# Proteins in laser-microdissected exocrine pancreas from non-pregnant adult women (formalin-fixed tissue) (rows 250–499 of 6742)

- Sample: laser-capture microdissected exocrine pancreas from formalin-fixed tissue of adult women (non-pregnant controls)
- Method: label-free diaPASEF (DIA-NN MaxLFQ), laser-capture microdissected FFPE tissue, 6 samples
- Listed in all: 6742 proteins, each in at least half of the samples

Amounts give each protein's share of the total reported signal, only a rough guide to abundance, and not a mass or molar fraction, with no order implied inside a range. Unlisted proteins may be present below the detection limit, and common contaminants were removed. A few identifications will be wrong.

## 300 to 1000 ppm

- AARS1
- ABHD14B
- ACAA2
- ACADM
- ACADVL
- ACO1
- ACO2
- ACP1
- ADH1B
- AHCY
- AHNAK
- AK2
- AKR1B1
- AKR7A2
- AKR7A3
- ALDH2
- ALDH6A1
- ALDH9A1
- ALDOA
- ANXA3
- ANXA6
- ARCN1
- ARF3/ARF1
- ARF4
- ARPC2
- ARPC3
- ARPC4
- ATP1B1
- ATP5MF
- ATP5PB
- C11orf54
- CAPN1
- CAPNS1
- CAPZA1
- CBR1
- CCT3
- CCT4
- CCT8
- CDH1
- CFL1
- CISD2
- CKAP4
- COL18A1
- COL3A1
- COL4A1
- COPB1
- COPB2
- COPG1
- COX4I1
- COX5A
- COX6C
- CPA3
- CS
- CTNNA1
- CTNND1
- CTSB
- CTSG
- CUTA
- CYB5A
- CYB5R3
- DARS1
- DBI
- DDAH1
- DDX17
- DECR1
- DHX9
- DLST
- DPM1
- DSP
- EIF2S1
- EIF2S3
- EIF3A
- EIF4H
- EIF5A
- EPRS1
- ERO1B
- ERP27
- ERP29
- ESD
- ETFB
- EWSR1
- EZR
- FABP5
- FARSB
- FBL
- FKBP3
- FLNA
- FLNB
- GFPT1
- GLO1
- GLUD1
- GMPPB
- GNAI2
- GNB4
- GNMT
- GPI
- GSR
- GSTM2
- GSTP1
- HADHA
- HARS1
- HDLBP
- HIBCH
- HMGB1
- HNRNPA3
- HNRNPH1
- HNRNPM
- HP1BP3
- HSD17B10
- HSPG2
- HYOU1
- IARS1
- IDH2
- IGHG1
- IQGAP1
- JUP
- KARS1
- KRT7
- LAMB1
- LAMC1
- LAMP1
- LAMP2
- LAP3
- LCP1
- LGALS1
- LGALS3
- LMAN2
- LMNB1
- LMNB2
- LUM
- LYZ
- MIF
- MOGS
- MT-CO2
- MYDGF
- MYL12B/MYL12A
- NANS
- NARS1
- NCLN
- NDUFA13
- NIBAN2
- NPM1
- NSF
- NUTF2
- OLFM4
- ORM1
- PABPC1
- PABPC4
- PARP1
- PBLD
- PCBD1
- PCBP1
- PCBP2
- PCK2
- PDHA1
- PDLIM1
- PGLS
- PGM1
- PGM3
- PGRMC1
- PHB1
- PHB2
- PLEC
- PNLIPRP1
- PRKCSH
- PRKDC
- PSAP
- PSAT1
- PSMA4
- PSMB2
- PSMB6
- RAB11B
- RAB7A
- RAN
- RAP1A
- RARS1
- RBP1
- RNH1
- RNPEP
- RPL10
- RPL11
- RPL23
- RPL29
- RPL30
- RPL32
- RPL5
- RPS12
- RPS21
- RPS23
- RPS24
- RTCB
- RTN4
- S100A4
- S100A6
- S100A8
- SAR1A
- SEC11A
- SEC11C
- SEC22B
- SEC23B
- SEC31A
- SELENBP1
- SERPINA1
- SERPINI2
- SET
- SHMT2
- SNRPD2
- SNRPD3
- SOD2
- SPCS2
- SPCS3
- SPTAN1
- SRI
- SRPRB
- SRSF7
- SSR3
- STIP1
- SUCLG2
- TAF15
- TALDO1
- TCP1
- TFG
- TM9SF2
- TMED10
- TMED9
- TMEM109
- TMT1A
- TPSB2/TPSAB1
- TRAM1
- TUBB2A
- TUBB6
- TXN
- TXNDC5
- TXNL1
- UBA1
- UFC1
- UFL1
- UFM1
- UGGT1
- UQCRC1
- UQCRFS1
- VARS1
- VCL
- VCP
- VDAC2
- XPNPEP1
- XRCC5
- XRCC6
- YWHAG
- YWHAZ